# 40S ribosomal protein S4 (Rps4y2), Rattus norvegicus [D3ZX01]

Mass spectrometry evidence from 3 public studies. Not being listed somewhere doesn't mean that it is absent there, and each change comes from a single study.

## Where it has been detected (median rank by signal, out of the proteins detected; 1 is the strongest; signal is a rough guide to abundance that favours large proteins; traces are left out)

• bone marrow mesenchymal stromal cells	rank 170 of 7300 (1 study)
• spermatids	rank 2700 of 4200 (1 study)
• spermatocytes	rank 2900 of 4300 (1 study)
• primitive heart tube	rank 4500 of 7100 (1 study)
• heart primordium	rank 4700 of 7200 (1 study)